== Sus scrofa A0A8D1DXL5 (Apolipoprotein A-IV) ==

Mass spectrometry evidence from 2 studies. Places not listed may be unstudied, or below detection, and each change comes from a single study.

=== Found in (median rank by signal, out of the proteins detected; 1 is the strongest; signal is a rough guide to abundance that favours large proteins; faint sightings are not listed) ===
vocal fold [#670 of 1600 (1 study)]

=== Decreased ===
backfat of Ningxiang barrow pigs | 240 days vs 60 days of age | 1.6× (n=3)
backfat of Ningxiang barrow pigs | 360 days vs 60 days of age | 1.7× (n=3)